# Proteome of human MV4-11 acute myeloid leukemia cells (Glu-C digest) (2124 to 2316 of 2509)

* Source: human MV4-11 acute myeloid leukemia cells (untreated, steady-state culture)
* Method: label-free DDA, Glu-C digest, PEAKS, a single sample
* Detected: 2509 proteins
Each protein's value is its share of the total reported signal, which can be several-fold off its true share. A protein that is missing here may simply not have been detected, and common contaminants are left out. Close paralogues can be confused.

rank	gene_name	protein_name	abundance (ppm)
2124	BAG3	BAG family molecular chaperone regulator 3	14
2125	RETREG2	Reticulophagy regulator 2	14
2126	NOLC1	Nucleolar and coiled-body phosphoprotein 1	13
2127	MAIP1	m-AAA protease-interacting protein 1, mitochondrial	13
2128	MEPCE	7SK snRNA methylphosphate capping enzyme	13
2129	SNX27	Sorting nexin-27	13
2130	CIT	Citron Rho-interacting kinase	13
2131	GOSR2	Golgi SNAP receptor complex member 2	13
2132	UNC45A	Protein unc-45 homolog A	13
2133	UBQLN4	Ubiquilin-4	13
2134	AP2M1	AP-2 complex subunit mu	13
2135	GNG10	Guanine nucleotide-binding protein G(I)/G(S)/G(O) subunit gamma-10	13
2136	UQCC3	Ubiquinol-cytochrome-c reductase complex assembly factor 3	13
2137	TPMT	Thiopurine S-methyltransferase	13
2138	NKAP	NF-kappa-B-activating protein	13
2139	MTF2	Metal-response element-binding transcription factor 2	13
2140	RMDN3	Regulator of microtubule dynamics protein 3	13
2141	FCHO1	F-BAR domain only protein 1	13
2142	NSMCE2	E3 SUMO-protein ligase NSE2	13
2143	FES	Tyrosine-protein kinase Fes/Fps	13
2144	NOMO2	BOS complex subunit NOMO2	13
2145	CASC3	Protein CASC3	13
2146	DPF2	Zinc finger protein ubi-d4	13
2147	CLPB	Mitochondrial disaggregase	13
2148	CCDC134	Coiled-coil domain-containing protein 134	13
2149	TRIM4	E3 ubiquitin-protein ligase TRIM4	13
2150	RNF123	E3 ubiquitin-protein ligase RNF123	13
2151	HK1	Hexokinase-1	13
2152	MAD1L1	Mitotic spindle assembly checkpoint protein MAD1	13
2153	EXOC5	Exocyst complex component 5	13
2154	GMPPA	Mannose-1-phosphate guanylyltransferase regulatory subunit alpha	13
2155	AAMDC	Mth938 domain-containing protein	13
2156	TRUB1	Pseudouridylate synthase TRUB1	13
2157	TBC1D2B	TBC1 domain family member 2B	13
2158	PSMD8	26S proteasome non-ATPase regulatory subunit 8	13
2159	PRKACA	cAMP-dependent protein kinase catalytic subunit alpha	13
2160	PPP1R10	Serine/threonine-protein phosphatase 1 regulatory subunit 10	13
2161	NDUFS6	NADH dehydrogenase [ubiquinone] iron-sulfur protein 6, mitochondrial	13
2162	IVD	Isovaleryl-CoA dehydrogenase, mitochondrial	13
2163	CHRAC1	Chromatin accessibility complex protein 1	13
2164	KPNA6	Importin subunit alpha-7	13
2165	TYK2	Non-receptor tyrosine-protein kinase TYK2	13
2166	RAB3GAP1	Rab3 GTPase-activating protein catalytic subunit	13
2167	TACO1	Translational activator of cytochrome c oxidase 1	13
2168	MGA	MAX gene-associated protein	13
2169	SEC31A	Protein transport protein Sec31A	13
2170	PRKCB	Protein kinase C beta type	13
2171	TLK1	Serine/threonine-protein kinase tousled-like 1	13
2172	SASH3	SAM and SH3 domain-containing protein 3	12
2173	MAP2K3	Dual specificity mitogen-activated protein kinase kinase 3	12
2174	EIF4E	Eukaryotic translation initiation factor 4E	12
2175	DDX20	Probable ATP-dependent RNA helicase DDX20	12
2176	TSPO	Translocator protein	12
2177	NOP14	Nucleolar protein 14	12
2178	RBMX	RNA-binding motif protein, X chromosome	12
2179	LILRB4	Leukocyte immunoglobulin-like receptor subfamily B member 4	12
2180	MRPL1	Large ribosomal subunit protein uL1m	12
2181	MSRA	Mitochondrial peptide methionine sulfoxide reductase	12
2182	GLE1	mRNA export factor GLE1	12
2183	RFLNB	Refilin-B	12
2184	ATF7IP	Activating transcription factor 7-interacting protein 1	12
2185	ULK3	Serine/threonine-protein kinase ULK3	12
2186	GSK3B	Glycogen synthase kinase-3 beta	12
2187	CNOT11	CCR4-NOT transcription complex subunit 11	12
2188	TRIP4	Activating signal cointegrator 1	12
2189	CD300LF	CMRF35-like molecule 1	12
2190	TATDN2	3'-5' RNA nuclease TATDN2	12
2191	NUP37	Nucleoporin Nup37	12
2192	POMP	Proteasome maturation protein	12
2193	ORC2	Origin recognition complex subunit 2	12
2194	CHML	Rab proteins geranylgeranyltransferase component A 2	12
2195	BTF3	Transcription factor BTF3	12
2196	SRGAP2	SLIT-ROBO Rho GTPase-activating protein 2	12
2197	PUDP	Pseudouridine-5'-phosphatase	12
2198	TFPT	TCF3 fusion partner	12
2199	SHCBP1	SHC SH2 domain-binding protein 1	12
2200	DDX27	Probable ATP-dependent RNA helicase DDX27	12
2201	CD99	CD99 antigen	12
2202	TGFB1	Transforming growth factor beta-1 proprotein	12
2203	N4BP2	NEDD4-binding protein 2	12
2204	XRCC1	DNA repair protein XRCC1	12
2205	ZFP36L2	mRNA decay activator protein ZFP36L2	12
2206	MTMR3	Phosphatidylinositol-3,5-bisphosphate 3-phosphatase MTMR3	12
2207	BROX	BRO1 domain-containing protein BROX	12
2208	ELOA	Elongin-A	12
2209	INTS6	Integrator complex subunit 6	12
2210	DDX47	Probable ATP-dependent RNA helicase DDX47	12
2211	ARL3	ADP-ribosylation factor-like protein 3	12
2212	GPD1L	Glycerol-3-phosphate dehydrogenase 1-like protein	12
2213	SLC30A9	Proton-coupled zinc antiporter SLC30A9, mitochondrial	12
2214	CEP350	Centrosome-associated protein 350	12
2215	PPIL1	Peptidyl-prolyl cis-trans isomerase-like 1	12
2216	K1HB_HUMAN		11
2217	VCPIP1	Deubiquitinating protein VCPIP1	11
2218	HAUS8	HAUS augmin-like complex subunit 8	11
2219	FAF1	FAS-associated factor 1	11
2220	STAU1	Double-stranded RNA-binding protein Staufen homolog 1	11
2221	PPP1R21	Protein phosphatase 1 regulatory subunit 21	11
2222	CDKN2C	Cyclin-dependent kinase 4 inhibitor C	11
2223	MAP1S	Microtubule-associated protein 1S	11
2224	CAB39	Calcium-binding protein 39	11
2225	SUPT6H	Transcription elongation factor SPT6	11
2226	ISYNA1	Inositol-3-phosphate synthase 1	11
2227	SEH1L	Nucleoporin SEH1	11
2228	IRF2	Interferon regulatory factor 2	11
2229	VPS16	Vacuolar protein sorting-associated protein 16 homolog	11
2230	ANKS1A	Ankyrin repeat and SAM domain-containing protein 1A	11
2231	GGNBP2	Gametogenetin-binding protein 2	11
2232	CHM	Rab proteins geranylgeranyltransferase component A 1	11
2233	AVL9	Late secretory pathway protein AVL9 homolog	11
2234	FOXRED1	FAD-dependent oxidoreductase domain-containing protein 1	11
2235	NUB1	NEDD8 ultimate buster 1	11
2236	SETD7	Histone-lysine N-methyltransferase SETD7	11
2237	BDH1	D-beta-hydroxybutyrate dehydrogenase, mitochondrial	11
2238	MPI	Mannose-6-phosphate isomerase	11
2239	NUDT9	ADP-ribose pyrophosphatase, mitochondrial	11
2240	SPRYD4	SPRY domain-containing protein 4	11
2241	USP16	Ubiquitin carboxyl-terminal hydrolase 16	11
2242	ENY2	Transcription and mRNA export factor ENY2	11
2243	ACAD9	Complex I assembly factor ACAD9, mitochondrial	11
2244	COPS9	COP9 signalosome complex subunit 9	11
2245	PVR	Poliovirus receptor	11
2246	CDK16	Cyclin-dependent kinase 16	11
2247	MEMO1	Protein MEMO1	11
2248	MRPS23	Small ribosomal subunit protein mS23	11
2249	ZNF316	Zinc finger protein 316	11
2250	ASAH1	Acid ceramidase	11
2251	NDUFAF1	Complex I intermediate-associated protein 30, mitochondrial	11
2252	GCA	Grancalcin	11
2253	PSME3IP1	PSME3-interacting protein	11
2254	ACADS	Short-chain specific acyl-CoA dehydrogenase, mitochondrial	11
2255	SEC63	Translocation protein SEC63 homolog	11
2256	ARHGAP25	Rho GTPase-activating protein 25	11
2257	LSM4	U6 snRNA-associated Sm-like protein LSm4	11
2258	MORF4L1	Mortality factor 4-like protein 1	11
2259	SFXN4	Sideroflexin-4	11
2260	SEC24B	Protein transport protein Sec24B	11
2261	PPP1R2	Protein phosphatase inhibitor 2	11
2262	MOB3A	MOB kinase activator 3A	11
2263	GPRASP2	G-protein coupled receptor-associated sorting protein 2	11
2264	HAUS2	HAUS augmin-like complex subunit 2	11
2265	DNAAF5	Dynein axonemal assembly factor 5	11
2266	ZNF280D	Zinc finger protein 280D	11
2267	UTRN	Utrophin	11
2268	CASP9	Caspase-9	10
2269	UNC5C	Netrin receptor UNC5C	10
2270	CIAO1	Probable cytosolic iron-sulfur protein assembly protein CIAO1	10
2271	SIKE1	Suppressor of IKBKE 1	10
2272	EPB41	Protein 4.1	10
2273	ZFAND1	AN1-type zinc finger protein 1	10
2274	NRDE2	Nuclear exosome regulator NRDE2	10
2275	ADISSP	Adipose-secreted signaling protein	10
2276	TAF6	Transcription initiation factor TFIID subunit 6	10
2277	TBCEL	Tubulin-specific chaperone cofactor E-like protein	10
2278	VPS18	Vacuolar protein sorting-associated protein 18 homolog	10
2279	TOR1AIP2	Torsin-1A-interacting protein 2	10
2280	ADAR	Double-stranded RNA-specific adenosine deaminase	10
2281	JAK1	Tyrosine-protein kinase JAK1	10
2282	USP48	Ubiquitin carboxyl-terminal hydrolase 48	10
2283	NDRG3	Protein NDRG3	10
2284	RACGAP1	Rac GTPase-activating protein 1	10
2285	CLIP2	CAP-Gly domain-containing linker protein 2	10
2286	AP4M1	AP-4 complex subunit mu-1	10
2287	VPS35L	VPS35 endosomal protein-sorting factor-like	10
2288	ASPSCR1	Tether containing UBX domain for GLUT4	10
2289	BAZ1A	Bromodomain adjacent to zinc finger domain protein 1A	10
2290	DHX29	ATP-dependent RNA helicase DHX29	10
2291	PLEKHO2	Pleckstrin homology domain-containing family O member 2	10
2292	MON1B	Vacuolar fusion protein MON1 homolog B	10
2293	SCPEP1	Retinoid-inducible serine carboxypeptidase	10
2294	CSNK2A2	Casein kinase II subunit alpha'	9.9
2295	TRIAP1	TP53-regulated inhibitor of apoptosis 1	9.9
2296	SKIC2	Superkiller complex protein 2	9.9
2297	RABGEF1	Rab5 GDP/GTP exchange factor	9.9
2298	MRPL48	Large ribosomal subunit protein mL48	9.8
2299	KTN1	Kinectin	9.8
2300	NIF3L1	NIF3-like protein 1	9.8
2301	NDUFA12	NADH dehydrogenase [ubiquinone] 1 alpha subcomplex subunit 12	9.8
2302	REEP5	Receptor expression-enhancing protein 5	9.8
2303	LPCAT1	Lysophosphatidylcholine acyltransferase 1	9.8
2304	DOCK11	Dedicator of cytokinesis protein 11	9.7
2305	LANCL1	Glutathione S-transferase LANCL1	9.7
2306	MRPS7	Small ribosomal subunit protein uS7m	9.7
2307	NRIP1	Nuclear receptor-interacting protein 1	9.7
2308	NEMP1	Nuclear envelope integral membrane protein 1	9.7
2309	SIPA1	Signal-induced proliferation-associated protein 1	9.7
2310	PJA2	E3 ubiquitin-protein ligase Praja-2	9.7
2311	RBM6	RNA-binding protein 6	9.7
2312	TPD52	Tumor protein D52	9.7
2313	SLC5A3	Sodium/myo-inositol cotransporter	9.7
2314	COASY	Bifunctional coenzyme A synthase	9.6
2315	DCTN4	Dynactin subunit 4	9.6
2316	ADAM10	Disintegrin and metalloproteinase domain-containing protein 10	9.6